## Cbr3 – Carbonyl reductase [NADPH] 3, Rattus norvegicus [B2GV72]

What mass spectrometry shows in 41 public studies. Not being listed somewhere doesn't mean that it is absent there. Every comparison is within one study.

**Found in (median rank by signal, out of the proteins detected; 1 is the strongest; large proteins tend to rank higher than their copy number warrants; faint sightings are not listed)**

* prostate	#41 of 3900 (1 study)
* INS-1E cells	#560 of 10000 (1 study)
* NR8383 cells	#580 of 6000 (1 study)
* PC12 cells	#500 of 3700 (2 studies, 270 to 740)
* frontal cortex	#910 of 5800 (2 studies, 460 to 1400)
* urine	#680 of 1900 (1 study)
* submandibular gland	#1100 of 4700 (1 study)
* INS-1 cells	#1200 of 5000 (1 study)
* skin	#520 of 780 (1 study)
* astrocytes	#1200 of 3700 (1 study)
* cerebellar white matter	#1500 of 4900 (1 study)
* bronchoalveolar lavage fluid	#710 of 1100 (1 study)
* lung	#2300 of 7600 (2 studies, 2000 to 2500)
* INS-1 832/13 cells	#1600 of 3200 (1 study)
* cultured neuronal cells	#2200 of 6300 (1 study)
* cardiac fibroblasts	#1500 of 2800 (1 study)
* bone marrow mesenchymal stromal cells	#2500 of 7300 (1 study)
* cerebellum molecular layer	#2200 of 5100 (1 study)
* heart	#2400 of 5500 (4 studies, 2000 to 3800)
* kidney	#2800 of 7600 (2 studies, 2100 to 3600)
* hippocampus	#3100 of 8500 (2 studies, 2200 to 3900)
* RCS cells	#2000 of 3400 (1 study)
* neurointermediate lobe of pituitary	#3000 of 7400 (2 studies, 2800 to 3300)
* nucleus accumbens	#3000 of 5900 (2 studies, 2800 to 3200)
* right ventricle	#2900 of 5300 (1 study)
* thymus	#2500 of 3800 (1 study)
* spinal cord	#3200 of 6200 (3 studies, 800 to 4300)
* left ventricle	#3100 of 5400 (1 study)
* left atrium	#3200 of 5600 (1 study)
* glomerulus	#3500 of 6200 (1 study)
* right atrium	#3300 of 5700 (1 study)
* cortical neurons	#3100 of 4700 (1 study)
* kidney tubules	#3600 of 5900 (1 study)

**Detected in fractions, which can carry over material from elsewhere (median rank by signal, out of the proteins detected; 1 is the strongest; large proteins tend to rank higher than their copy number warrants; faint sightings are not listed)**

* INS-1E cells, cytoplasm	#220 of 6800 (1 study)
* frontal cortex, synaptosomes	#1500 of 6700 (1 study)

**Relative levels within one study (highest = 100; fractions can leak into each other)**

* fractions of INS-1E cells: cytoplasm 100, whole 28, membranes 2, nucleus 1

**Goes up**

* 3 days of differentiation vs undifferentiated myoblasts [membrane-enriched fraction of rat L6 myoblast cell line differentiated into myotubes]: 1.6x (n=3)
* 7-day myotubes vs undifferentiated myoblasts [membrane-enriched fraction of rat L6 myoblast cell line differentiated into myotubes]: 2x (n=3)
* Tbx18 transduction vs GFP transduction [neonatal rat ventricular myocytes in culture]: 1.9x (n=5)

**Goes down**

* bile acid diet (1% w/w, 10 days) vs control diet [colonic epithelial cells isolated from male Wistar Munich rats]: 1.3x (n=5)
* Staufen2 knockdown vs control shRNA [cultured cortical neurons of rat]: 1.5x (n=4)

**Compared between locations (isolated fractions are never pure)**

* cardiac fibroblasts vs cardiomyocytes [Rattus norvegicus]: 5.4x higher (n=3)
* cytoplasm vs total lysate [Rattus norvegicus INS-1E cells]: 2.6x higher (n=3)
* membrane fraction vs total lysate [Rattus norvegicus INS-1E cells]: 16x lower (n=3)
* nucleus vs total lysate [Rattus norvegicus INS-1E cells]: 37x lower (n=3)
* lung vs kidney [Rattus norvegicus]: 2.1x higher (n=4)